scpA, Segregation and condensation protein A in Staphylococcus aureus [Q2FY76]

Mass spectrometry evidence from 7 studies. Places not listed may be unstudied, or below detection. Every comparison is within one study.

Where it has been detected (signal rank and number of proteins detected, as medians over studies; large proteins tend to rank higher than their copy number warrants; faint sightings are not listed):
* cultured cells	rank 970 of 1500 (6 studies, 500 to 1300)

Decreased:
* A549 cell infection environment vs TSB medium — ciprofloxacin-sensitive Staphylococcus aureus (strain NCTC 8325 background) — 2.7x (n=3)
* 16 h vs 3 h of growth — cells of Staphylococcus aureus USA300 LAC grown in TSB — 2x (n=4)
* SS1045B (0.5 uM, 18 h) vs DMSO vehicle — culture supernatant (secretome) of methicillin-resistant Staphylococcus aureus MRSA-1369 grown in chemically defined medium — 1.4x (n=3)